## T-cell surface glycoprotein CD3 zeta chain (Cd247), Mus musculus

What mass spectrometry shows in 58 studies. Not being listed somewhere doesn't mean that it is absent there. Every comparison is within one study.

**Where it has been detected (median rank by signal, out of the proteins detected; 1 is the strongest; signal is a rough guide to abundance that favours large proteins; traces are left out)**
- CD4+ T cells	#1100 of 6100 (9 studies, middle half 700 to 1400)
- γδT17 cells	#1100 of 6100 (1 study)
- induced regulatory T cells	#900 of 3800 (1 study)
- naive CD4+ T cells	#860 of 3100 (3 studies, 830 to 2900)
- T cells	#1200 of 5100 (4 studies, 950 to 2600)
- activated splenocytes	#1400 of 5000 (1 study)
- spleen T cells	#1100 of 3300 (1 study)
- splenic CD4+ T cells	#840 of 1700 (1 study)
- naive CD8+ T cells	#1500 of 4700 (2 studies, 1400 to 1600)
- CD8+ T cells	#1800 of 6500 (14 studies, middle half 1200 to 2100)
- cytotoxic T cells	#1900 of 6600 (5 studies, 1300 to 2400)
- Th2 cells	#2100 of 7200 (2 studies, 1400 to 2800)
- Th17 cells	#2000 of 6000 (1 study)
- thymus	#2300 of 7800 (3 studies, 1700 to 3400)
- spleen	#4100 of 8200 (4 studies, 2900 to 4800)
- lymph node T cells	#4500 of 7000 (1 study)

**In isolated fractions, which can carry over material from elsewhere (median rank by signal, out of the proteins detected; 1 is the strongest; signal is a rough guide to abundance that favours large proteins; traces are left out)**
- cytotoxic T cells, extracellular vesicles	#45 of 1500 (1 study)
- T cells, extracellular vesicles	#29 of 620 (1 study)
- T-cell blasts, T-cell immunological synaptosomes	#100 of 3300 (1 study)
- T-cell blasts, exosomes	#200 of 3100 (1 study)

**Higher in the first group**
- Cct8 knockout vs wild type, activated 24 h — naive CD4 T cells sorted from lymph nodes of mice — 4.5x (n=3)
- 4 weeks vs 1 week of age — spleen of C57BL/6J mice — 4.5x (n=10)

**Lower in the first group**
- Myc knockout vs control — splenic follicular B cells from mice, sorted and activated in culture with anti-IgM and IL-4 for 24 h — 3.6x (n=3)
- 24 h anti-CD3/CD28 activation vs resting, wild type — naive CD4 T cells sorted from lymph nodes of mice — 13x (n=3)
- CD3/CD28 activation for 24 h vs non-stimulated, empty vector — primary CD4+ T cells from mice transduced with an empty vector — 2.1x (n=4)
- CD3/CD28 activation for 48 h vs non-stimulated, empty vector — primary CD4+ T cells from mice transduced with an empty vector — 2.3x (n=4)
- CD3/CD28 stimulation for 48 h vs not stimulated, Foxk1 knockout — CD8+ T cells from wild-type mice — 3x (n=4)
- anti-CD3 restimulation (4.5 h) vs IL-2 maintained unstimulated, both untreated — mouse cytotoxic T lymphocytes (CD8+ effector T cells) expanded in culture — 1.6x (n=4)
- 24 h activation with anti-CD3/CD28 vs resting, young mice — naive CD4+ T cells purified from spleens of mice — 3.6x (n=3)
- cold (5 °C) vs thermoneutral (30 °C), 3 weeks — subcutaneous white adipose tissue of male C57BL/6J mice — 2x (n=5)

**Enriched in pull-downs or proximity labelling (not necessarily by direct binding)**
- CD3ζ-OST pull-down vs untagged control, unstimulated — Strep-Tactin pull-downs from short-term expanded OT-I CD8+ T cells of mice — 1200x (n=3)
- CD3ζ-OST pull-down vs untagged control, both stimulated with N4 for 30 s — Strep-Tactin pull-downs from short-term expanded OT-I CD8+ T cells of mice — 1300x (n=3)
- CD3ζ-OST pull-down vs untagged control, both stimulated with N4 for 300 s — Strep-Tactin pull-downs from short-term expanded OT-I CD8+ T cells of mice — 3600x (n=3)
- CD3ζ-OST pull-down vs untagged control, both stimulated with T4 for 30 s — Strep-Tactin pull-downs from short-term expanded OT-I CD8+ T cells of mice — 2200x (n=3); this study has 3 more such comparisons

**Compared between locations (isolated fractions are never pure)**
- TIS vs parental cell lysate — Mus musculus T-cell blasts — 660x higher (n=3)
- exosomes vs parental cell lysate — Mus musculus T-cell blasts — 330x higher (n=3)
- TIS vs parental cell lysate — Mus musculus T-cell blasts — 330x higher (n=3)
- exosomes vs parental cell lysate — Mus musculus T-cell blasts — 150x higher (n=3)
- thymus vs spleen — Mus musculus — 2x higher (n=3)

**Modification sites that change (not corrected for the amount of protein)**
- Y142 phosphorylation (P24161): TCR stimulation (15 s) vs unstimulated — short-term expanded primary CD4+ T cells from mouse lymph nodes and spleen — 12x higher (n=3)
- Y142 phosphorylation (P24161): TCR stimulation (30 s) vs unstimulated — short-term expanded primary CD4+ T cells from mouse lymph nodes and spleen — 7.4x higher (n=3)
- Y142 phosphorylation (P24161): TCR stimulation (120 s) vs unstimulated — short-term expanded primary CD4+ T cells from mouse lymph nodes and spleen — 15x higher (n=3)
- Y142 phosphorylation (P24161): TCR stimulation (300 s) vs unstimulated — short-term expanded primary CD4+ T cells from mouse lymph nodes and spleen — 21x higher (n=3)
- Y142 phosphorylation (P24161): TCR stimulation (600 s) vs unstimulated — short-term expanded primary CD4+ T cells from mouse lymph nodes and spleen — 23x higher (n=3)